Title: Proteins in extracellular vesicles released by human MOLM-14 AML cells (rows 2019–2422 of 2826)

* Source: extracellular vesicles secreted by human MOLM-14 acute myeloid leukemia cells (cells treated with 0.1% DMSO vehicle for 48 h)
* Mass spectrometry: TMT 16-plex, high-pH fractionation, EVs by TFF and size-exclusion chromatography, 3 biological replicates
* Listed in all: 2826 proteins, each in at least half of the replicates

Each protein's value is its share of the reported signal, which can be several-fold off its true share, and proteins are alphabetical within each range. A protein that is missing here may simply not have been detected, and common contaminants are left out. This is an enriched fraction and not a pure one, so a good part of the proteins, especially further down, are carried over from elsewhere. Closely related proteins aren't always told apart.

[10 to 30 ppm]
* A2ML1: known location: secreted
* AACS: known location: cytoplasm and cytosol
* ABCF3
* ABHD14B: known location: cytoplasm and nucleus
* ACAA2: known location: mitochondrion
* ACADM: known location: mitochondrion
* ACE: known location: cell membrane and cytoplasm
* ACSL3: known location: mitochondrion and peroxisome
* ACY1: known location: cytoplasm
* ADAM17: known location: cell membrane
* ADD3: known location: cytoplasm and cytoskeleton
* AGO2: known location: cytoplasm and p-body
* AIDA
* AK1: known location: cytoplasm
* ALCAM: known location: cell membrane and cell projection
* ALDH3A2: known location: microsome membrane and endoplasmic reticulum
* ALYREF: known location: nucleus and cytoplasm
* ANKRD13A: known location: cell membrane and late endosome
* ANKRD44
* AP1S2: known location: Golgi and cytoplasmic vesicle membrane
* APAF1: known location: cytoplasm
* APOBEC3B: known location: nucleus
* APOBEC3C: known location: nucleus and cytoplasm
* ARAF
* ARFIP1: known location: Golgi
* ARHGAP15: known location: cytoplasm and membrane
* ARHGEF7: known location: cell junction and focal adhesion
* ARIH1: known location: cytoplasm and nucleus
* ARMH3: known location: Golgi and cytoplasm
* ARMT1
* ARPC1A: known location: cytoplasm and cytoskeleton
* ASCC3: known location: nucleus and cytoplasm
* ASPSCR1: known location: endomembrane system and endoplasmic reticulum
* ATP13A1: known location: endoplasmic reticulum
* ATP13A3: known location: recycling endosome membrane and early endosome membrane
* ATP5PB: known location: mitochondrion
* ATP6AP1: known location: endoplasmic reticulum and cytoplasmic vesicle
* ATP6AP2: known location: endoplasmic reticulum and lysosome
* ATP6V0A1: known location: cytoplasmic vesicle and clathrin-coated vesicle membrane
* ATP6V0D1: known location: membrane and lysosome
* ATP6V1D: known location: membrane and cytoplasmic vesicle
* ATP7A: known location: Golgi and cell membrane
* B4GALT1: known location: Golgi and cell membrane
* BABAM2: known location: cytoplasm and nucleus
* BAX: known location: mitochondrion and cytoplasm
* BECN1: known location: cytoplasm and Golgi
* BRI3BP: known location: mitochondrion
* BTF3: known location: cytoplasm and nucleus
* BTN2A1/BTN2A2: known location: membrane
* CALD1: known location: cytoplasm and cytoskeleton
* CAMK2G/CAMK2B: known location: sarcoplasmic reticulum membrane
* CASP4: known location: cytoplasm and cytosol
* CASP6: known location: cytoplasm and nucleus
* CCAR2: known location: nucleus and cytoplasm
* CCDC22: known location: endosome and cytoplasm
* CCDC6: known location: cytoplasm and cytoskeleton
* CCZ1/CCZ1B: known location: lysosome
* CD244: known location: membrane and cell membrane
* CDC40: known location: nucleus
* CDH11: known location: cell membrane
* CDH6: known location: cell membrane
* CENPE: known location: chromosome and centromere
* CERT1: known location: cytoplasm and Golgi
* CFAP20: known location: nucleus and cytoplasm
* CFB: known location: secreted and cell surface
* CHD4/CHD5/CHD3: known location: nucleus and cytoplasm
* CHM: known location: cytoplasm and cytosol
* CHML: known location: cytoplasm and cytosol
* CHP1: known location: nucleus and cytoplasm
* CHST11: known location: Golgi
* CIAPIN1: known location: cytoplasm and nucleus
* CIP2A: known location: cytoplasm and chromosome
* CLCN3: known location: early endosome membrane and late endosome membrane
* CLCN7: known location: lysosome
* CLEC3B: known location: secreted
* CLTB: known location: cytoplasmic vesicle membrane and membrane
* CNOT6L: known location: cytoplasm and nucleus
* CNOT7: known location: nucleus and cytoplasm
* CNPY3: known location: endoplasmic reticulum
* COG4: known location: cytoplasm and cytosol
* COL21A1: known location: secreted and extracellular space
* COL9A1: known location: secreted and extracellular space
* COMMD10: known location: cytoplasm and nucleus
* COMMD7: known location: cytoplasmic vesicle
* CPSF1: known location: nucleus and nucleoplasm
* CRLF3: known location: cytoplasm
* CRYBG1
* CS: known location: mitochondrion
* CSTF1: known location: nucleus
* CTPS2
* CTSV/CTSL/CTSK/…: known location: lysosome
* CWF19L1
* CYRIA: known location: membrane
* CYTH1/CYTH2: known location: cell membrane and cytoplasm
* CZIB
* DAD1: known location: endoplasmic reticulum
* DAG1: known location: secreted and extracellular space
* DAPK2: known location: cytoplasm and cytoplasmic vesicle
* DCAF7: known location: cytoplasm and nucleus
* DCTN5: known location: cytoplasm and cytoskeleton
* DCUN1D3: known location: cell membrane and cytoplasm
* DDX18: known location: nucleus and nucleolus
* DDX23: known location: nucleus and chromosome
* DDX3Y: known location: cytoplasm and nucleus
* DERL1: known location: endoplasmic reticulum
* DHCR24: known location: endoplasmic reticulum and Golgi
* DKC1: known location: nucleus and nucleolus
* DLGAP4: known location: membrane
* DNAJA4: known location: membrane
* DNAJB6/DNAJB3: known location: cytoplasm and perinuclear region
* DNAJC2: known location: nucleus and cytoplasm
* DNPEP: known location: cytoplasm
* DNPH1: known location: cytoplasm and nucleus
* DOP1B: known location: early endosome membrane and Golgi
* DPF2: known location: nucleus and cytoplasm
* DPM1: known location: endoplasmic reticulum
* DPP9: known location: cytoplasm and cytosol
* DTD1: known location: nucleus and cytoplasm
* DUSP23: known location: cytoplasm and cytosol
* EEPD1
* EHD2: known location: cell membrane and membrane
* EIF2B5: known location: cytoplasm and cytosol
* ELP4: known location: cytoplasm and nucleus
* EML3: known location: cytoplasm and cytoskeleton
* EML4: known location: cytoplasm and cytoskeleton
* ENPP2: known location: secreted
* ENTPD1: known location: membrane and caveola
* EPS15: known location: cytoplasm and cell membrane
* EPS15L1: known location: cell membrane and nucleus
* ERAP1: known location: endoplasmic reticulum
* ETFA: known location: mitochondrion
* EXOSC2: known location: cytoplasm and nucleus
* EXOSC4: known location: cytoplasm and nucleus
* EXOSC6: known location: cytoplasm and nucleus
* EXOSC9: known location: cytoplasm and nucleus
* FABP3/PMP2: known location: cytoplasm
* FAM107B
* FAM20C: known location: Golgi and secreted
* FAM234A: known location: membrane
* FAM78A
* FAT1: known location: cell membrane and nucleus
* FAT3: known location: membrane
* FCGRT: known location: cell membrane and endosome membrane
* FGD4: known location: cytoplasm and cytoskeleton
* FGL1: known location: secreted
* FHL1: known location: cytoplasm and nucleus
* FKBP3: known location: nucleus
* FN3KRP
* FUS: known location: nucleus
* FXR2: known location: cytoplasm and cytoplasmic ribonucleoprotein granule
* G3BP2: known location: cytoplasm and stress granule
* GAB1
* GALK2
* GALNT5: known location: Golgi
* GBE1
* GBF1: known location: Golgi and endoplasmic reticulum
* GEMIN5: known location: nucleus and nucleoplasm
* GMFB
* GNA12: known location: cell membrane and lateral cell membrane
* GPRC5C: known location: cell membrane and cytoplasmic vesicle membrane
* GTPBP4: known location: nucleus and nucleolus
* HADH: known location: mitochondrion
* HDAC1: known location: nucleus
* HDAC6: known location: cytoplasm and cytoskeleton
* HERC4: known location: cytoplasm and cytosol
* HK3
* HMGN1: known location: nucleus and cytoplasm
* HOMER3: known location: cytoplasm and postsynaptic density
* HOOK3: known location: cytoplasm and cytoskeleton
* HP1BP3: known location: nucleus and chromosome
* HTATSF1: known location: nucleus and chromosome
* HTT: known location: cytoplasm and nucleus
* IFNAR1: known location: cell membrane and late endosome
* IGFALS: known location: secreted and extracellular space
* IL16: known location: secreted and cytoplasm
* IRS2: known location: cytoplasm and cytosol
* ITGA6: known location: cell membrane
* KCNN4: known location: cell membrane and cell projection
* KIAA0930
* KIF13B: known location: cytoplasm and cytoskeleton
* KIFBP: known location: cytoplasm and cytoskeleton
* LAMA3: known location: secreted and extracellular space
* LANCL2: known location: nucleus and cytoplasm
* LEMD2: known location: nucleus and cytoplasm
* LGALS7: known location: cytoplasm and nucleus
* LIMA1: known location: cytoplasm and cell junction
* LIPG: known location: secreted
* LRCH1: known location: cytoplasm
* LRCH3: known location: cytoplasm
* LSM4: known location: nucleus
* LSM8: known location: nucleus
* MAN2C1: known location: cytoplasm
* MAP1S: known location: nucleus and cytoplasm
* MAP2K3/MAP2K6
* MAPKAPK3: known location: nucleus and cytoplasm
* MBNL1/MBNL2: known location: nucleus and cytoplasm
* MBOAT7: known location: endoplasmic reticulum
* METAP1: known location: cytoplasm
* METTL13: known location: cytoplasm and nucleus
* MIOS: known location: lysosome
* MLKL: known location: cytoplasm and cell membrane
* MMS19: known location: nucleus and cytoplasm
* MON1B
* MON2: known location: early endosome membrane
* MPST: known location: cytoplasm and mitochondrion
* MSH2: known location: nucleus and chromosome
* MTDH: known location: endoplasmic reticulum and nucleus
* MTOR: known location: lysosome and endoplasmic reticulum
* MYO9B: known location: cytoplasm and cell cortex
* NAA25: known location: cytoplasm
* NADSYN1
* NAGA: known location: lysosome
* NAGK
* NASP: known location: cytoplasm and nucleus
* NCALD
* NCAPH: known location: nucleus and cytoplasm
* NCBP2: known location: nucleus and cytoplasm
* NCF1/NCF1B/NCF1C: known location: cytoplasm and cytosol
* NCK1: known location: cytoplasm and endoplasmic reticulum
* NCLN: known location: endoplasmic reticulum
* NDUFB6: known location: mitochondrion
* NDUFS3: known location: mitochondrion
* NEDD4: known location: cytoplasm and nucleus
* NMT1/NMT2: known location: cytoplasm and cytosol
* NNT: known location: mitochondrion
* NRBP1: known location: cytoplasm and cell cortex
* NSDHL: known location: endoplasmic reticulum and lipid droplet
* NT5DC1
* NUDCD2: known location: chromosome and centromere
* NUDT4/NUDT4B: known location: cytoplasm
* NUP160: known location: nucleus and nuclear pore complex
* NUP88: known location: nucleus and nuclear pore complex
* NUP93: known location: nucleus and nuclear pore complex
* OGA: known location: nucleus and cytoplasm
* OGT: known location: nucleus and cytoplasm
* OSBPL8: known location: endoplasmic reticulum and nucleus
* PAFAH1B3: known location: cytoplasm
* PCBD1: known location: cytoplasm and nucleus
* PCID2: known location: cytoplasm and nucleus
* PCK2: known location: mitochondrion
* PCYOX1: known location: lysosome
* PDXP: known location: cytoplasm and cytosol
* PFDN6
* PGM3
* PGRMC1: known location: microsome membrane and smooth endoplasmic reticulum membrane
* PGRMC2: known location: membrane and nucleus
* PHACTR4: known location: cytoplasm and cell projection
* PHKA2: known location: cell membrane
* PITHD1: known location: cytoplasm
* PLEKHA2: known location: cytoplasm and cell membrane
* PLEKHO2
* PLOD1: known location: rough endoplasmic reticulum membrane
* PLOD3: known location: rough endoplasmic reticulum and endoplasmic reticulum
* PM20D2
* POLR2B: known location: nucleus
* POLR2C: known location: nucleus
* POLR2E: known location: nucleus and nucleolus
* POLR2H: known location: nucleus and nucleolus
* POR: known location: endoplasmic reticulum
* PPFIBP1/PPFIBP2: known location: cytoplasm and cell cortex
* PPIC: known location: cytoplasm
* PPIP5K2/PPIP5K1: known location: cytoplasm and cytosol
* PPM1A: known location: nucleus and cytoplasm
* PPM1B: known location: cytoplasm and cytosol
* PPM1G: known location: cytoplasm and membrane
* PPP1R16A: known location: cell membrane
* PPP1R9B: known location: cytoplasm and cytoskeleton
* PPP2R3B/PPP2R3A: known location: nucleus
* PPP2R5C: known location: nucleus and chromosome
* PPP2R5D: known location: cytoplasm and nucleus
* PPP3CC: known location: mitochondrion
* PPP3R1: known location: cytoplasm and cytosol
* PPP4C: known location: cytoplasm and nucleus
* PREX1: known location: cytoplasm and cytosol
* PRKACB: known location: cytoplasm and cell membrane
* PRKAR2B: known location: cytoplasm and cell membrane
* PRKCA: known location: cytoplasm and cell membrane
* PSMB9: known location: cytoplasm and nucleus
* PSMD9
* PSME4: known location: cytoplasm and cytosol
* PTPN12: known location: cytoplasm and cell junction
* PTPRO: known location: membrane
* PURA: known location: nucleus
* QPRT
* QTRT1: known location: cytoplasm and mitochondrion
* RAB9A/RAB9B: known location: cell membrane and endoplasmic reticulum
* RANBP9: known location: cytoplasm and nucleus
* RAPGEF2/RAPGEF6: known location: cytoplasm and perinuclear region
* RASGRP2: known location: cytoplasm and cytosol
* RASSF2: known location: nucleus and cytoplasm
* RBM12: known location: nucleus
* RBM22: known location: nucleus and cytoplasm
* RCC1: known location: nucleus and chromosome
* RCOR1: known location: nucleus
* RELN: known location: secreted and extracellular space
* RFLNB: known location: cytoplasm and cytoskeleton
* RIGI: known location: cytoplasm and cell projection
* RIPK1: known location: cytoplasm and cell membrane
* RMC1: known location: lysosome and late endosome membrane
* RNASEH2A: known location: nucleus
* RNF123: known location: cytoplasm
* RPA2: known location: nucleus and pml body
* RRAGA: known location: cytoplasm and nucleus
* RSL1D1: known location: nucleus and nucleolus
* RTCA: known location: nucleus and nucleoplasm
* RTN3: known location: endoplasmic reticulum and Golgi
* S1PR4: known location: cell membrane
* SAR1B: known location: endoplasmic reticulum and Golgi
* SBDS: known location: cytoplasm and nucleus
* SBF1: known location: cytoplasm and perinuclear region
* SEC23A: known location: cytoplasmic vesicle and copii-coated vesicle membrane
* SEMA4B: known location: membrane
* SEMA6D: known location: cell membrane and cytoplasm
* SEPTIN8: known location: cytoplasm and cytoskeleton
* SF3A1: known location: nucleus
* SF3A3: known location: nucleus
* SH3GLB1: known location: cytoplasm and Golgi
* SHTN1: known location: perikaryon and cell projection
* SIGIRR: known location: membrane
* SIPA1: known location: nucleus and cytoplasm
* SKIC8: known location: nucleus and cytoplasm
* SLC20A2: known location: cell membrane and apical cell membrane
* SLC23A2: known location: cell membrane
* SLC2A9: known location: cell membrane and basolateral cell membrane
* SLC5A3: known location: apical cell membrane and basolateral cell membrane
* SLC7A2: known location: cell membrane
* SLC9A6: known location: endosome membrane and recycling endosome membrane
* SMAP1: known location: cell membrane
* SMAP2: known location: cytoplasm
* SNTB2: known location: membrane and cytoplasmic vesicle
* SNU13: known location: nucleus and nucleolus
* SNUPN: known location: nucleus and cytoplasm
* SNX17: known location: cytoplasm and early endosome
* SORT1: known location: Golgi and endosome membrane
* SPAG1: known location: cytoplasm and dynein axonemal particle
* SPAG9: known location: cytoplasm and perinuclear region
* SPAST: known location: membrane and endoplasmic reticulum
* SPATA2: known location: cytoplasm and nucleus
* SPCS2: known location: endoplasmic reticulum
* SPG21: known location: cytoplasm and cytosol
* SPON1: known location: secreted and extracellular space
* SRP19: known location: cytoplasm and nucleus
* STAMBP: known location: nucleus and membrane
* STAU2: known location: cytoplasm and nucleus
* STK16: known location: cytoplasm and perinuclear region
* STK25: known location: cytoplasm and Golgi
* STK38: known location: nucleus and cytoplasm
* STRN: known location: cytoplasm and membrane
* STX3: known location: apical cell membrane and nucleus
* SUPT6H: known location: nucleus
* TAB1: known location: cytoplasm and cytosol
* TATDN1: known location: nucleus
* TBC1D5: known location: endosome membrane and cytoplasmic vesicle
* TBCC: known location: cytoplasm
* TBCE: known location: cytoplasm and cytoskeleton
* TBL1XR1: known location: nucleus
* TBXAS1: known location: endoplasmic reticulum
* TELO2: known location: cytoplasm and membrane
* THADA
* THBS3
* THOC6: known location: nucleus
* THRAP3: known location: nucleus and nucleoplasm
* TIPRL: known location: cytoplasm
* TMED5: known location: endoplasmic reticulum and Golgi
* TMED7: known location: endoplasmic reticulum and Golgi
* TMED8
* TMEM106B: known location: late endosome membrane and lysosome
* TMEM192: known location: lysosome and late endosome
* TMEM33: known location: endoplasmic reticulum and melanosome
* TMEM63B: known location: cell membrane and endoplasmic reticulum
* TMEM94: known location: endoplasmic reticulum
* TNFAIP2
* TOP3B
* TPD52
* TPMT: known location: cytoplasm
* TRIM35: known location: cytoplasm and nucleus
* TSPAN32: known location: membrane
* TTK
* TWF1: known location: cytoplasm and cytoskeleton
* TXLNA
* UBA7: known location: cytoplasm and nucleus
* UBAP1: known location: cytoplasm and cytosol
* UBE2E1/UBE2E2/UBE2E3: known location: nucleus
* UBE2R2
* UBE3C
* UBE4B: known location: cytoplasm and nucleus
* UBFD1
* UBTD2/UBTD1: known location: cytoplasm
* UFC1
* USP10: known location: cytoplasm and nucleus
* USP12/USP46: known location: nucleus and cytoplasm
* USP13: known location: cytoplasm
* USP6NL: known location: Golgi and cytoplasmic vesicle
* VAC14: known location: endosome membrane and microsome membrane
* VAMP7: known location: cytoplasmic vesicle and secretory vesicle membrane
* VCPIP1: known location: nucleus and cytoplasm
* VPS18: known location: late endosome membrane and lysosome
* VPS33A: known location: cytoplasmic vesicle and late endosome membrane
* VPS33B: known location: late endosome membrane and lysosome
* VPS37A: known location: late endosome membrane and nucleus
* VPS45: known location: Golgi and endosome membrane
* WDR26: known location: cytoplasm and nucleus
* WDR82: known location: nucleus and chromosome
* XRN1: known location: cytoplasm